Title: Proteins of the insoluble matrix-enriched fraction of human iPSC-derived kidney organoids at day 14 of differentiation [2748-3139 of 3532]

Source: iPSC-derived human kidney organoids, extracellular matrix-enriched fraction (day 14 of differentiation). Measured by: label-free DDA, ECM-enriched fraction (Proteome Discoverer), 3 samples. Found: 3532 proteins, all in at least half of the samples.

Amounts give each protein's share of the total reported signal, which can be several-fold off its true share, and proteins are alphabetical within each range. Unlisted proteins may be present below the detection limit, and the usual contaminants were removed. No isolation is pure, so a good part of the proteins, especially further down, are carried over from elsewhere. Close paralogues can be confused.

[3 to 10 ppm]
  A0A0A0MSI8 (Exocyst complex component 5)
  A0A0A0MTH9 (TATA-binding protein-associated factor 172)
  A0A0A0MTI0 (pre-B-cell leukemia transcription factor 1)
  A0A1U9X8A1 (PBX2)
  ABCB7 [O75027]	annotated in: mitochondrion
  ABHD12 [Q8N2K0]	annotated in: endoplasmic reticulum
  ABI2 [Q9NYB9]	annotated in: cytoplasm and nucleus
  ACAD11 [Q709F0]	annotated in: peroxisome and mitochondrion
  ACOX3 [O15254]	annotated in: peroxisome
  ACSF3 [F5H5A1]
  ACTA1 [P68133]	annotated in: cytoplasm and cytoskeleton
  ADAMTS3 [O15072]	annotated in: secreted and extracellular space
  ADNP2 [Q6IQ32]	annotated in: nucleus
  AFG2A [Q8NB90]	annotated in: cytoplasm and mitochondrion
  AKAP9 [A0A0A0MRF6]
  ALG1 [Q9BT22]	annotated in: endoplasmic reticulum
  ALG5 [B4DR67]
  AMOT [Q4VCS5]	annotated in: cell junction and tight junction
  AMPD2 [B2RB47]
  ANKHD1 [H3BLS9]
  APIP [Q96GX9]	annotated in: cytoplasm
  APPL1 [Q9UKG1]	annotated in: early endosome membrane and nucleus
  ARF5 [P84085]	annotated in: Golgi and cytoplasm
  ARHGAP17 [Q68EM7]	annotated in: membrane and cytoplasm
  ARHGEF12 [B4DGW2]
  ARHGEF7 [B7Z6G2]
  ARL2 [B4DGG0]
  ARMC6 [B4E1N1]
  ARMCX1 [Q9P291]	annotated in: mitochondrion
  ARMCX2 [A8K5M7]
  ATM [Q13315]	annotated in: nucleus and cytoplasmic vesicle
  AURKB [Q96GD4]	annotated in: nucleus and chromosome
  B3GNT1 [B3KQQ7]
  B4DYW0 (mannosyltransferase)
  BCKDK [H3BS02]
  BMP7 [B2ZPJ8]
  BPNT2 [Q9NX62]	annotated in: Golgi
  BRAT1 [Q6PJG6]	annotated in: nucleus and cytoplasm
  BRD7 [Q9NPI1]	annotated in: nucleus and chromosome
  C20orf112 [A0A087X0N3]
  C8orf82 [H0YF29]
  CACNA2D1 [P54289]	annotated in: membrane and cell membrane
  CARMIL1 [Q5VZK9]	annotated in: cytoplasm and cytoskeleton
  CCDC12 [Q8WUD4]
  CCDC137 [H6QX63]
  CCDC59 [F8VNY5]
  CDC16 [Q13042]	annotated in: cytoplasm and cytoskeleton
  CDK16 [B7Z8T0]
  CDK4 [F8VTV8]
  CDK9 [B2R9L6]
  CDKN2AIP [Q9NXV6]	annotated in: nucleus and nucleoplasm
  CDYL [Q9Y232]	annotated in: nucleus and chromosome
  CELF2 [E9PC62]
  CENPB [P07199]	annotated in: nucleus and chromosome
  CEP170 [B2RTS4]
  CEP78 [Q5JTW2]	annotated in: cytoplasm and cytoskeleton
  CERT1 [Q9Y5P4]	annotated in: cytoplasm and Golgi
  CFDP1 [A0A0H5AUJ9]
  CHD8 [Q9HCK8]	annotated in: nucleus
  CHORDC1 [A0A024R3C3]
  CLNS1A [P54105]	annotated in: cytoplasm and cytosol
  CNPY3 [A0A024RD07]
  COASY [Q13057]	annotated in: cytoplasm and mitochondrion
  COG4 [A0A024QZ89]
  COIL [P38432]	annotated in: nucleus and cajal body
  CRB2 [Q5IJ48]	annotated in: apical cell membrane and cytoplasm
  CSNK1D [H7BYT1]
  CTGF [Q5M8T4]
  CUX1 [Q13948]	annotated in: Golgi
  CWF19L1 [Q69YN2]
  CXXC5 [Q7LFL8]	annotated in: nucleus and cytoplasm
  CYBC1 [J3QRG5]
  DCPS [Q96C86]	annotated in: cytoplasm and nucleus
  DCUN1D1 [C9JVE2]
  DDI2 [Q5TDH0]	annotated in: cytoplasm and cytosol
  DDX24 [Q9GZR7]	annotated in: cytoplasm and nucleus
  DERL1 [E5RGY0]
  DHX16 [A0A140T947]
  DHX8 [Q86YB2]
  DICER1 [Q9UPY3]	annotated in: cytoplasm and perinuclear region
  DLGAP4 [Q9Y2H0]	annotated in: membrane
  DNAJB12 [V9GYN7]
  DNAJC19 [Q96DA6]	annotated in: mitochondrion
  DNM1 [A0A0D9SFB1]
  DOCK1 [B2RUU3]
  DPH5 [Q9H2P9]
  DSC2 [B4DLJ5]
  DUSP3 [P51452]	annotated in: nucleus and cytoplasm
  DYNLRB1 [B4DFR2]
  DYRK1A [B4DX02]
  ECHDC3 [A0A140VKF9]
  EIF2B1 [Q14232]	annotated in: cytoplasm and cytosol
  EIF2B5 [Q13144]	annotated in: cytoplasm and cytosol
  ELP2 [Q6IA86]	annotated in: cytoplasm and nucleus
  EMC3 [Q9P0I2]	annotated in: endoplasmic reticulum
  EMC8 [M0R1B0]
  ENTPD5 [O75356]	annotated in: endoplasmic reticulum and secreted
  EPB41L1 [Q9H4G0]	annotated in: cytoplasm and cytoskeleton
  EPN1 [Q9Y6I3]	annotated in: cytoplasm and cell membrane
  ERI1 [Q8IV48]	annotated in: cytoplasm and nucleus
  EXOC1 [Q9NV70]	annotated in: midbody and midbody ring
  EXOC3 [Q69YP2]
  EXOC4 [B7Z321]
  EXOC8 [Q8IYI6]	annotated in: cytoplasm and perinuclear region
  EXOSC3 [Q9NQT5]	annotated in: cytoplasm and nucleus
  EXOSC5 [B2RC50]
  EXOSC9 [D6RIY6]
  FAM114A2 [B4E1J2]
  FAM54B [B2RAQ5]
  FAM65A [A0A0A0MTL6]
  FAM84B [A8K9V9]
  FIBP [O43427]	annotated in: nucleus and endomembrane system
  FMNL2 [C9IZY8]
  FN3KRP [B2RD19]
  FNTA [E9PQP6]
  FRG1 [Q14331]	annotated in: nucleus and cajal body
  G3V274 (BAG family molecular chaperone regulator 5)
  GABPA [Q8IYS3]
  GALT [B2RAT6]
  GCA [B7Z322]
  GCSH [A0A1W2PQV2]
  GGA2 [Q9UJY4]	annotated in: Golgi and endosome membrane
  GIGYF2 [A0A024R4A5]
  GIT1 [J3QRU8]
  GMEB2 [Q5JTV1]
  GNAI1 [P63096]	annotated in: nucleus and cytoplasm
  GPSM1 [Q86YR5]	annotated in: cytoplasm and cytosol
  GPX3 [P22352]	annotated in: secreted
  GPX7 [Q96SL4]	annotated in: secreted
  GTPBP6 [O43824]
  H9KV28 (Protein diaphanous homolog 1)
  HAPLN3 [H3BTH8]
  HARS2 [B2R7G6]
  HERC4 [Q5GLZ8]	annotated in: cytoplasm and cytosol
  HMGN4 [O00479]	annotated in: nucleus
  HOMER3 [Q5U0L9]
  HSPA12B [B4DVZ0]
  HSPA13 [P48723]	annotated in: microsome and endoplasmic reticulum
  HSPA2 [P54652]	annotated in: cytoplasm and cytoskeleton
  IDI1 [Q13907]	annotated in: peroxisome
  IGSF8 [Q969P0]	annotated in: cell membrane
  IMPACT [A0A024RC24]
  INCENP [Q9NQS7]	annotated in: nucleus and chromosome
  INTS1 [Q8N201]	annotated in: nucleus
  INTS3 [Q68E01]	annotated in: nucleus and cytoplasm
  IRF2BPL [Q9H1B7]	annotated in: nucleus
  KAT8 [Q9H7Z6]	annotated in: nucleus and chromosome
  KIAA0196 [E7EQI7]
  KIAA1715 [B7Z829]
  KIF23 [Q02241]	annotated in: nucleus and cytoplasm
  KIFBP [A0A1B0GUA3]
  KLC4 [Q9NSK0]	annotated in: cytoplasm and cytoskeleton
  KNOP1 [Q1ED39]	annotated in: nucleus and nucleolus
  KPNA4 [O00629]	annotated in: cytoplasm and nucleus
  KRI1 [Q8N9T8]
  KYAT1 [Q16773]	annotated in: cytoplasm and cytosol
  L3MBTL2 [B3KPJ8]
  LANCL2 [B3KTN5]
  LCMT1 [Q9UIC8]
  LFNG [Q8NES3]	annotated in: Golgi
  LLGL2 [J3QRV5]
  LMAN2L [Q9H0V9]	annotated in: endoplasmic reticulum and Golgi
  LOC101060460 [E9PHH9]
  LSM3 [P62310]	annotated in: nucleus
  LYPLAL1 [Q5VWZ2]	annotated in: cytoplasm and cytosol
  MAEA [Q7L5Y9]	annotated in: cytoplasm and nucleus
  MAN2A1 [Q16706]	annotated in: Golgi
  MAP1LC3B [H6UMI0]
  MAP2K4 [P45985]	annotated in: cytoplasm and nucleus
  MAVS [Q7Z434]	annotated in: mitochondrion and peroxisome
  MBD3 [O95983]	annotated in: nucleus and chromosome
  MED23 [Q9ULK4]	annotated in: nucleus
  MEN1 [A0A024R570]
  MFF [Q9GZY8]	annotated in: mitochondrion and peroxisome
  MFN2 [B7Z3H8]
  MGAT1 [P26572]	annotated in: Golgi and cytoplasm
  MGMT [B4DEE8]
  MIPEP [Q99797]	annotated in: mitochondrion
  MLH1 [Q5GJ64]
  MLST8 [Q9BVC4]	annotated in: lysosome and cytoplasm
  MPRIP [B9EGI2]
  MPZL1 [O95297]	annotated in: membrane
  MRPL41 [Q8IXM3]	annotated in: mitochondrion
  MRPL49 [Q13405]	annotated in: mitochondrion
  MST4 [Q9NWX4]
  MTG1 [U3KQ69]
  MXRA8 [Q9BRK3]	annotated in: cell membrane and cell junction
  MYLK [Q15746]	annotated in: cytoplasm and cell projection
  NAA40 [Q86UY6]	annotated in: cytoplasm and nucleus
  NBN [A6H8Y5]
  NDUFB8 [O95169]	annotated in: mitochondrion
  NHLRC2 [Q8NBF2]	annotated in: cytoplasm and cytosol
  NIF3L1 [Q9GZT8]	annotated in: cytoplasm and nucleus
  NMD3 [Q96D46]	annotated in: cytoplasm and nucleus
  NOP9 [Q5HYL4]
  NRD1 [G3V1R5]
  NRF1 [Q16656]	annotated in: nucleus
  NSMCE2 [E5RFJ1]
  NTHL1 [P78549]	annotated in: nucleus and mitochondrion
  NTMT1 [Q9BV86]	annotated in: nucleus
  NUDT11 [Q96G61]	annotated in: cytoplasm
  NUDT19 [A8MXV4]	annotated in: peroxisome
  NUDT3 [O95989]	annotated in: cytoplasm and nucleus
  OARD1 [H7C5Q1]
  ORC3 [Q9UBD5]	annotated in: nucleus and chromosome
  ORC6 [B3KMP9]
  ORMDL3 [Q8N138]	annotated in: endoplasmic reticulum
  OS9 [Q13438]	annotated in: endoplasmic reticulum
  OSTF1 [Q92882]	annotated in: cytoplasm
  OXSR1 [C9JIG9]
  P3H2 [Q8IVL5]	annotated in: endoplasmic reticulum and sarcoplasmic reticulum
  PACS1 [Q6VY07]	annotated in: Golgi
  PAF1 [Q8N7H5]	annotated in: nucleus
  PAK1IP1 [Q9NWT1]	annotated in: nucleus and nucleolus
  PALS2 [Q9NZW5]	annotated in: membrane
  PAPOLA [P51003]	annotated in: cytoplasm and nucleus
  PARP2 [G3V167]
  PCBP4 [C9JTY5]
  PCNT [O95613]	annotated in: cytoplasm and cytoskeleton
  PEG10 [A0A087WXK2]
  PEX11B [O96011]	annotated in: peroxisome
  PGAP1 [Q75T13]	annotated in: endoplasmic reticulum
  PGP [A6NDG6]
  PIAS1 [A4ZVS8]
  PIH1D1 [M0QYA2]
  PIK3C2A [O00443]	annotated in: cell membrane and cytoplasmic vesicle
  PIP4K2B [P78356]	annotated in: endoplasmic reticulum and cell membrane
  PKN2 [Q16513]	annotated in: cytoplasm and nucleus
  PKP4 [Q99569]	annotated in: cell junction and desmosome
  PLBD2 [Q8NHP8]	annotated in: lysosome
  POGLUT1 [Q8NBL1]	annotated in: endoplasmic reticulum
  POLR2G [P62487]	annotated in: nucleus
  PPCS [Q9HAB8]
  PPP1R21 [Q6ZMI0]	annotated in: early endosome
  PPP2R5E [Q58EX4]
  PPP4C [H3BV22]
  PPP4R2 [Q9NY27]	annotated in: cytoplasm and cytoskeleton
  PPP6R1 [Q9UPN7]	annotated in: cytoplasm
  PPT1 [P50897]	annotated in: lysosome and secreted
  PRKCD [Q05655]	annotated in: cytoplasm and perinuclear region
  PRKG1 [Q13976]	annotated in: cytoplasm
  PRMT6 [Q96LA8]	annotated in: nucleus
  PRODH [O43272]	annotated in: mitochondrion
  PRORP [O15091]	annotated in: mitochondrion
  PRPSAP2 [B2R7R5]
  PRRC2C [Q9Y520]	annotated in: cytoplasm and stress granule
  PSMD9 [O00233]
  PSMF1 [Q5QPM7]
  PSMG1 [O95456]	annotated in: cytoplasm and endoplasmic reticulum
  PTP4A1 [A0A0D9SGK2]
  PTPN2 [K7EQG9]
  PTPRS [Q13332]	annotated in: cell membrane and cell projection
  PURB [Q96QR8]	annotated in: nucleus
  PWP1 [Q9BV37]
  PYGL [E9PK47]
  Q86U75 (dihydropyrimidinase-like 2)
  QTRT1 [K7EJ21]
  RAB2B [Q8WUD1]	annotated in: cell membrane and endoplasmic reticulum
  RAB7L1 [B2R7I9]
  RABGAP1 [Q9Y3P9]	annotated in: cytoplasm and cytosol
  RACGAP1 [Q9H0H5]	annotated in: nucleus and cytoplasm
  RBBP5 [B4DMM7]
  RBBP9 [O75884]
  RBM45 [Q8IUH3]	annotated in: cytoplasm and nucleus
  RBM6 [A8K6Q4]
  RCC1L [Q96I51]	annotated in: mitochondrion
  REXO4 [Q9GZR2]	annotated in: nucleus and nucleolus
  RIF1 [Q5UIP0]	annotated in: nucleus and chromosome
  RNF114 [Q9Y508]	annotated in: cytoplasm and nucleus
  RNF20 [Q5VTR2]	annotated in: nucleus
  RNF40 [O75150]	annotated in: nucleus
  RNGTT [O60942]	annotated in: nucleus
  RPA3 [P35244]	annotated in: nucleus
  RPF1 [Q9H9Y2]	annotated in: nucleus and nucleolus
  RPL39 [P62891]	annotated in: cytoplasm
  RPRD2 [Q5VT52]
  RQCD1 [B2RE59]
  RRAGC [B4DQG4]
  RREB1 [C9JU34]
  RSL24D1 [Q9UHA3]	annotated in: nucleus and nucleolus
  S100A10 [P60903]
  S4R347 (Formin-binding protein 1-like)
  SALL4 [Q9UJQ4]	annotated in: cytoplasm and nucleus
  SAMD1 [Q6SPF0]	annotated in: nucleus and chromosome
  SCAF11 [Q99590]	annotated in: nucleus
  SCAF8 [B7Z3A4]
  SCD [O00767]	annotated in: endoplasmic reticulum
  SCLY [Q96I15]	annotated in: cytoplasm and cytosol
  SCML2 [Q9UQR0]	annotated in: nucleus
  SDF4 [H0Y3T6]
  SDHC [Q6IAQ2]
  SEC24D [B3KM89]
  SEPTIN10 [Q9P0V9]	annotated in: cytoplasm and cytoskeleton
  SETMAR [B4DND2]
  SH3BP1 [B7Z6Y3]
  SH3GL1 [Q99961]	annotated in: cytoplasm and early endosome membrane
  SIGMAR1 [Q99720]	annotated in: nucleus and cytoplasmic vesicle
  SIX1 [Q15475]	annotated in: nucleus and cytoplasm
  SLC12A2 [B7ZM24]
  SLC27A4 [Q6P1M0]	annotated in: endoplasmic reticulum
  SLC35B2 [B3KVY9]
  SLC44A1 [Q8WWI5]	annotated in: cell membrane and mitochondrion
  SLC4A1AP [Q9BWU0]	annotated in: nucleus and cytoplasm
  SLFN5 [B4E0B1]
  SMC5 [Q8IY18]	annotated in: nucleus and chromosome
  SNF8 [Q96H20]	annotated in: cytoplasm and endosome membrane
  SNX4 [O95219]	annotated in: early endosome membrane
  SOAT1 [P35610]	annotated in: endoplasmic reticulum
  SPEN [Q96T58]	annotated in: nucleus
  SPTLC2 [O15270]	annotated in: endoplasmic reticulum
  SRPK2 [P78362]	annotated in: cytoplasm and nucleus
  SRR [Q9GZT4]
  SRSF12 [Q8WXF0]	annotated in: nucleus
  ST3GAL1 [Q11201]	annotated in: Golgi and secreted
  ST6GALNAC3 [Q8NDV1]	annotated in: Golgi
  STOM [B4DZK8]
  STRN [O43815]	annotated in: cytoplasm and membrane
  STUB1 [Q9UNE7]	annotated in: cytoplasm and nucleus
  STX5 [Q13190]	annotated in: endoplasmic reticulum and Golgi
  STXBP1 [P61764]	annotated in: cytoplasm and cytosol
  SUV39H2 [C9IYH9]
  T2DQ69 (MAP3K3/DDX42 fusion protein 1)
  TASOR [Q9UK61]	annotated in: nucleus and chromosome
  TCAF1 [Q9Y4C2]	annotated in: cell membrane
  TCF12 [B4DZH5]
  TCF25 [Q9BQ70]	annotated in: nucleus and cytoplasm
  TELO2 [Q9Y4R8]	annotated in: cytoplasm and membrane
  TGFBR3 [Q03167]	annotated in: cell membrane and secreted
  THAP11 [Q96EK4]	annotated in: nucleus and cytoplasm
  THNSL1 [Q8IYQ7]
  THSD4 [Q6ZMP0]	annotated in: secreted and extracellular space
  THSD7A [Q9UPZ6]	annotated in: cell membrane and cell projection
  THUMPD1 [O60362]
  TIGAR [Q9NQ88]	annotated in: cytoplasm and nucleus
  TIMM17B [O60830]	annotated in: mitochondrion
  TMEM11 [P17152]	annotated in: mitochondrion
  TMEM256-PLSCR3 [K7ERE1]
  TMEM263 [Q8WUH6]	annotated in: membrane
  TMLHE [Q9NVH6]	annotated in: mitochondrion
  TNS2 [Q63HR2]	annotated in: cell junction and focal adhesion
  TOR1AIP2 [Q8NFQ8]	annotated in: endoplasmic reticulum and nucleus
  TOR2A [Q5JU69]	annotated in: endoplasmic reticulum
  TP53RK [Q96S44]	annotated in: cytoplasm and nucleus
  TRAPPC11 [B3KU05]
  TRAPPC5 [Q8IUR0]	annotated in: Golgi and endoplasmic reticulum
  TRIM27 [P14373]	annotated in: nucleus and cytoplasm
  TRMT112 [Q9UI30]	annotated in: nucleus and nucleoplasm
  TRMT1L [Q7Z2T5]	annotated in: nucleus and nucleolus
  TSR1 [Q2NL82]	annotated in: nucleus and nucleolus
  TUBGCP3 [Q96CW5]	annotated in: cytoplasm and cytoskeleton
  TWF1 [Q12792]	annotated in: cytoplasm and cytoskeleton
  TXNIP [B1ALI9]
  UBE2Z [Q9H832]	annotated in: cytoplasm and nucleus
  UBE3A [Q05086]	annotated in: cytoplasm and nucleus
  UBLCP1 [Q8WVY7]	annotated in: nucleus
  UBR5 [O95071]	annotated in: nucleus and cytoplasm
  UBXN4 [B4E240]
  UPF2 [Q9HAU5]	annotated in: cytoplasm and perinuclear region
  URB1 [O60287]	annotated in: nucleus and nucleolus
  USF2 [M0QXT0]
  USP30 [B3KUS5]
  USP48 [B7ZKR8]
  VPS11 [Q9H270]	annotated in: endosome and late endosome membrane
  VPS16 [Q9H269]	annotated in: late endosome membrane and lysosome
  VPS33A [Q96AX1]	annotated in: cytoplasmic vesicle and late endosome membrane
  VPS36 [Q86VN1]	annotated in: cytoplasm and endosome
  VPS45 [B7Z5E4]
  VPS53 [Q5VIR6]	annotated in: Golgi and endosome membrane
  VTI1B [Q9UEU0]	annotated in: early endosome membrane and late endosome membrane
  VWA1 [J3QLP3]
  WDR13 [Q9H1Z4]	annotated in: nucleus
  WDR37 [Q9Y2I8]	annotated in: cytoplasm and nucleus
  WDR70 [Q9NW82]
  WLS [Q8N2N3]
  WNT11 [O96014]	annotated in: secreted and extracellular space
  WTAP [Q15007]	annotated in: nucleus and nucleoplasm
  XPO4 [Q9C0E2]	annotated in: cytoplasm and nucleus
  XPOT [A8KA19]
  XXYLT1 [Q8NBI6]	annotated in: endoplasmic reticulum
  ZC3H13 [Q5T200]	annotated in: nucleus and nucleoplasm
  ZC3H15 [B7Z592]
  ZCCHC17 [Q9NP64]	annotated in: nucleus and nucleolus
  ZCCHC9 [Q8N567]	annotated in: nucleus and nucleolus
  ZFP36L1 [B3KNA8]
  ZFPL1 [O95159]	annotated in: Golgi
  ZKSCAN1 [E9PC66]
  ZNF148 [B2RAI2]
  ZNF281 [Q9Y2X9]	annotated in: nucleus
  ZNF592 [Q92610]	annotated in: nucleus
  ZNF644 [Q9NVH8]
  ZNF664 [Q8N3J9]	annotated in: nucleus
  ZNF687 [Q8N1G0]	annotated in: cytoplasm and nucleus